## TBCE, Tubulin-specific chaperone E, Gallus gallus

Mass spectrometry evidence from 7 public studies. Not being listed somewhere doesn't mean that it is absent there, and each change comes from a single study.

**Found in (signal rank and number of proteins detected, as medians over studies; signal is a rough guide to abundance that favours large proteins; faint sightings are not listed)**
• DT40 cells — rank 2400 of 5100 (2 studies)
• bursa of Fabricius (Gallus gallus with Reticuloendotheliosis virus) — rank 3000 of 5600 (1 study)
• liver — rank 2900 of 5300 (1 study)
• midbrain — rank 3100 of 5800 (1 study)
• chondrogenic micromass culture — rank 3100 of 5900 (1 study)
• brain — rank 3300 of 6300 (1 study)